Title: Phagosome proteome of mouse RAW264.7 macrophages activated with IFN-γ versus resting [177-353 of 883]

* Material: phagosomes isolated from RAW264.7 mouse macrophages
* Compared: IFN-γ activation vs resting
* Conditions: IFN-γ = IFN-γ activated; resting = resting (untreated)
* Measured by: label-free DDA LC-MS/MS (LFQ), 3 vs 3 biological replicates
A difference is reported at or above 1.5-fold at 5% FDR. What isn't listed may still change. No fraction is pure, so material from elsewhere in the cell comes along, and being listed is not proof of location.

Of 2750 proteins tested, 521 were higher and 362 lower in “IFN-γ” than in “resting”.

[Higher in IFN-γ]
gene	fold	replicates_agreeing
Rap2c	7×	3/3
Cd180	6.9×	3/3
Rnf149	6.7×	3/3
Arhgap1	6.7×	3/3
Itgal	6.4×	3/3
Gabarapl2	6.4×	3/3
Arf6	6.3×	3/3
Rplp2	6.3×	3/3
Ankfy1	6.3×	3/3
Prdx1	6.2×	3/3
Acsl1	6.1×	3/3
Pik3c3	6.1×	3/3
Slc7a8	6.1×	3/3
Atp1b3	6×	3/3
Slc16a3	6×	3/3
Pfkp	5.9×	3/3
Psme1	5.9×	3/3
Zyx	5.9×	3/3
Triobp	5.8×	3/3
Plekhn1	5.8×	3/3
Rigi	5.8×	3/3
Ptprc	5.7×	3/3
Anpep	5.5×	3/3
Mpeg1	5.5×	3/3
H2-L	5.5×	3/3
Icam1	5.4×	3/3
Wdfy1	5.4×	3/3
Csnk2b	5.3×	3/3
Sting1	5.3×	3/3
Akr1b1	5.2×	3/3
Aph1a	5.2×	3/3
Fcgr3	5.1×	3/3
Atp6v0c	5.1×	3/3
Rab5c	5×	3/3
Cnp	5×	3/3
Casp1	4.9×	3/3
Lilrb4a	4.9×	3/3
Vat1	4.9×	3/3
Eef1e1	4.9×	3/3
Gpsm3	4.8×	3/3
Ptpro	4.8×	3/3
Ube2l3	4.7×	3/3
Hk3	4.7×	3/3
Stat3	4.7×	3/3
Hmgb2	4.6×	3/3
Pld3	4.6×	3/3
Rnf213	4.6×	3/3
Helz2	4.6×	3/3
Akr1a1	4.6×	3/3
Ldha	4.5×	3/3
Itm2c	4.5×	3/3
Fam83h	4.5×	3/3
Ifi44l	4.5×	3/3
Prdx5	4.4×	3/3
Themis2	4.4×	3/3
Gng2	4.4×	3/3
Scpep1	4.4×	3/3
Lap3	4.4×	3/3
Hspa4	4.4×	3/3

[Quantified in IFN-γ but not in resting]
gene	replicates_detected
Tmem50b	3/3
Glrx	3/3
Rad23b	3/3
Ms4a6d	3/3
Prkx	3/3
Trim30a	3/3
Tbcb	3/3
Slc6a9	3/3
Lims1	3/3
Snrpc	3/3
Mgat1	3/3
Antxr2	3/3
Slc38a1	3/3
Spcs3	3/3
Fkbp3	3/3
Gmppb	3/3
Ssb	3/3
Cldnd1	3/3
Nlrp3	3/3
Psmd1	3/3
Lmtk2	3/3
Arl1	3/3
Dck	3/3
Nectin2	3/3
Inppl1	3/3
Psmb8	3/3
Mat2b	3/3
Herc6	3/3
Ssrp1	3/3
Reep5	3/3
Kdelr2/Kdelr1/Kdelr3	3/3
Nmral1	3/3
Ppm1g	3/3
Cyb5r1	3/3
Spr	3/3
Klrk1	3/3
Tmem67	3/3
Cpsf3	3/3
Plin2	3/3
Slc7a7	3/3
Serpinh1	3/3
Phyh	3/3
Ndufa6	3/3
Arfgap1	3/3
Pmpcb	3/3
Pstpip1	3/3
Tle3	3/3
Cars1	3/3
Pros1	3/3
Mrto4	3/3
Naxe	3/3
Qdpr	3/3
Mrpl50	3/3
Hmgn2	3/3
Tspan14	3/3
Bpnt2	3/3
Rpl18a	3/3
Pmvk	3/3
Cnot3	3/3

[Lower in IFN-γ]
gene	fold	replicates_agreeing
Samd1	3.9×	2/2
Shb	3.8×	3/3
Mcrip2	3.7×	3/3
Kif4	3.7×	2/2
Pip4p2	3.7×	3/3
Rgs10	3.6×	3/3
Trim65	3.6×	3/3
Limd1	3.5×	3/3
Dnajc11	3.5×	3/3
Hnrnpll	3.5×	3/3
Polr2k	3.5×	3/3
Uqcrq	3.4×	3/3
Prrc2b	3.4×	3/3
Ramac	3.4×	3/3
Vamp4	3.4×	3/3
Nfya	3.4×	3/3
Fads1	3.4×	3/3
Luzp1	3.4×	3/3
Pttg1	3.3×	2/2
Fam98a	3.3×	3/3
Slc2a8	3.3×	3/3
Myo18a	3.3×	3/3
Cirbp	3.3×	3/3
Bag3	3.3×	3/3
Slain2	3.3×	3/3
Ndufv2	3.2×	3/3
Emc4	3.2×	3/3
Syf2	3.2×	3/3
Map1s	3.2×	3/3
Rtf2	3.2×	3/3
Ddx42	3.2×	3/3
Acad9	3.1×	3/3
Prc1	3.1×	3/3
Morf4l2	3.1×	3/3
Sfxn3	3.1×	2/2
Map3k20	3.1×	3/3
Gas7	3.1×	3/3
Ndufs1	3×	3/3
Gen1	3×	2/2
Ndufs6	3×	3/3
Uck2	2.9×	3/3
Akap10	2.9×	3/3
Rlim	2.9×	3/3
Ppfibp1	2.9×	3/3
Derpc	2.9×	3/3
Agfg2	2.9×	3/3
Kif20a	2.9×	3/3
Tut4	2.9×	2/2
Arhgef6	2.9×	3/3
Ndufb4	2.9×	3/3
Dnmt1	2.9×	3/3
Dnaja3	2.9×	2/2
Ik	2.8×	3/3
Fam3c	2.8×	3/3
Slc25a13	2.8×	3/3
Ubap2	2.8×	3/3
Ttc9c	2.8×	3/3
Fam32a	2.8×	2/2
Iscu	2.8×	3/3